tyw1 S-adenosyl-L-methionine-dependent tRNA 4-demethylwyosine synthase TYW1, Danio rerio

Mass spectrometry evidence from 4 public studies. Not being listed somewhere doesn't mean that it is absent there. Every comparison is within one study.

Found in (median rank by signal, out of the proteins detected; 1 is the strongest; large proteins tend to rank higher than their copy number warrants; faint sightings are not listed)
- embryo	rank 1800 of 3800 (1 study)
- liver	rank 3200 of 5200 (1 study)
- larval trunk	rank 4100 of 6800 (1 study)
- PAC2 cells	rank 4400 of 6400 (1 study)